== Flavobacterium johnsoniae Short-chain dehydrogenase/reductase SDR (Fjoh_0075) ==

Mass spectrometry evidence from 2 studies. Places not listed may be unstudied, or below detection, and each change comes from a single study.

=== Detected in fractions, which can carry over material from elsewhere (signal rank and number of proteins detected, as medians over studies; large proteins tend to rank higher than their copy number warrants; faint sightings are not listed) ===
* cultured cells, culture medium; no. 260 of 1200 (1 study)
* cultured cells, soluble fraction; no. 380 of 2400 (1 study)
* cultured cells, outer membrane; no. 400 of 1800 (1 study)